## Rattus norvegicus Ak4 – Adenylate kinase 4, mitochondrial

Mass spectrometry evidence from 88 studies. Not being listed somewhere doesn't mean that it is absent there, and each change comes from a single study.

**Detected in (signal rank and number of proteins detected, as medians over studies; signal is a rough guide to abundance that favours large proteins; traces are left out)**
* kidney tubules	rank 40 of 5900 (1 study)
* glomerulus	rank 65 of 6200 (1 study)
* kidney	rank 65 of 4000 (6 studies, 51 to 160)
* cerebellum molecular layer	rank 190 of 5100 (1 study)
* cerebellar white matter	rank 360 of 4900 (1 study)
* liver	rank 330 of 3000 (14 studies, middle half 240 to 450)
* left ventricle	rank 440 of 5400 (1 study)
* NR8383 macrophages	rank 240 of 1300 (1 study)
* right ventricle	rank 390 of 3200 (2 studies, 300 to 470)
* heart left ventricle	rank 520 of 3300 (4 studies, 340 to 820)
* primary hepatocytes	rank 470 of 2200 (1 study)
* medial amygdala	rank 700 of 4500 (1 study)
* visual cortex	rank 470 of 1900 (1 study)
* liver microtissues	rank 330 of 880 (1 study)
* NR8383 cells	rank 720 of 3700 (2 studies, 320 to 1100)
* heart	rank 540 of 2100 (14 studies, middle half 470 to 880)
* cerebral cortex	rank 830 of 3900 (1 study)
* lateral septum	rank 830 of 3800 (1 study)
* left atrium	rank 1000 of 5600 (1 study)
* right atrium	rank 1000 of 5700 (1 study)
* brain	rank 810 of 3100 (8 studies, middle half 630 to 870)
* hippocampus	rank 1000 of 4200 (10 studies, middle half 870 to 1200)
* frontal cortex	rank 1200 of 5800 (2 studies, 240 to 2100)
* neocortex	rank 960 of 3300 (1 study)
* heart ventricle	rank 790 of 2100 (1 study)
* spinal cord	rank 1300 of 5500 (4 studies, 500 to 2000)
* C6 cells	rank 650 of 1300 (1 study)
* cultured neuronal cells	rank 1500 of 6300 (1 study)
* RCS cells	rank 1300 of 3400 (1 study)
* trigeminal ganglion	rank 1700 of 4800 (1 study)
* spinal dorsal horn	rank 1100 of 1700 (1 study)
* medial prefrontal cortex	rank 2000 of 4500 (1 study)
* cardiomyocyte-neuron co-culture	rank 1500 of 2500 (1 study)
* cortical neurons	rank 2300 of 4700 (1 study)
* nucleus accumbens	rank 2800 of 5900 (2 studies)
* lung	rank 3300 of 7600 (2 studies, 1300 to 5400)
* INS-1 832/13 cells	rank 2200 of 3200 (1 study)
* neurointermediate lobe of pituitary	rank 3500 of 7400 (2 studies, 3200 to 3800)
* PC12 cells	rank 2400 of 3600 (1 study)
* heart primordium	rank 3600 of 7200 (1 study)
* bone marrow mesenchymal stromal cells	rank 3600 of 7300 (1 study)
* testis	rank 3200 of 5600 (1 study)
* primitive heart tube	rank 3700 of 7100 (1 study)
* INS-1E cells	rank 5600 of 10000 (1 study)

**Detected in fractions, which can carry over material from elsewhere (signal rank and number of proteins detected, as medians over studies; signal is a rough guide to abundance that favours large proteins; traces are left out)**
* outer renal cortex, depleted of abundant proteins	rank 110 of 1500 (1 study)
* juxtamedullary renal cortex, depleted of abundant proteins	rank 120 of 1500 (1 study)
* kidney, mitochondria	rank 200 of 810 (1 study)
* hippocampus, synaptosomes	rank 330 of 2100 (1 study)
* hippocampus, synaptoneurosomes	rank 520 of 3800 (1 study)
* right ventricle, mitochondria	rank 440 of 2500 (1 study)
* prefrontal cortex, synaptosomes	rank 450 of 1800 (1 study)
* cultured neurons, membranes	rank 560 of 2300 (1 study)
* frontal cortex, synaptosomes	rank 1600 of 6700 (1 study)

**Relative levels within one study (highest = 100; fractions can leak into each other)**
* left ventricle 100, right ventricle 91, left atrium 27, right atrium 23
* kidney 100, liver 20, heart 15, brain 7, down to testis 1
* kidney 100, lung 8, testis 2, skeletal muscle 1
* angiotumoroids 100, microvascular fragment spheroids 70, tumor cell spheroids 35
* fractions of INS-1E cells: membranes 100, whole 29, nucleus 9, cytoplasm 5

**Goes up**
* angiotumoroids of primary rat breast tumor cells co-cultured with adipose-derived microvascular fragments in low-attachment culture vs spheroids of primary rat breast tumor cells grown in low-attachment culture | angiotumoroid (tumor cells plus microvascular fragments) vs tumor cell spheroid | 2.9-fold (n=4)
* liver of rats | ZSF1 obese HFpEF vs WKY control | 1.8-fold (n=5)

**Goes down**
* neonatal rat ventricular myocytes in culture | Tbx18 transduction vs GFP transduction | 1.8-fold (n=5)

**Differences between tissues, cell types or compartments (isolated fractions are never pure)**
* Rattus norvegicus | brain vs liver | 2.2-fold lower (n=3)
* Rattus norvegicus INS-1E cells | cytoplasm vs total lysate | 8.1-fold lower (n=3)
* Rattus norvegicus INS-1E cells | membrane fraction vs total lysate | 2.6-fold higher (n=3)
* Rattus norvegicus | kidney vs liver | 3.7-fold higher (n=3)
* Rattus norvegicus | tubules vs glomeruli, after ex vivo perifusion | 2.5-fold higher (n=3)
* heart tissue of rats | left atrium vs left ventricle | 3.6-fold lower (n=3)
* Rattus norvegicus | liver vs brain | 2.8-fold higher (n=8, technical repeats)
* Rattus norvegicus | lung vs kidney | 14-fold lower (n=4)
* heart tissue of rats | right atrium vs right ventricle | 3.8-fold lower (n=3)
* Rattus norvegicus | skeletal muscle vs heart | 9.8-fold lower (n=8, technical repeats)
* Rattus norvegicus | leg muscle vs kidney | 71-fold lower (n=4)
* Rattus norvegicus | testis vs liver, both fresh frozen | quantified only in liver frozen (n=4)
* Rattus norvegicus | testis vs kidney | 61-fold lower (n=4)
* Rattus norvegicus | testis vs liver | quantified only in liver (n=3)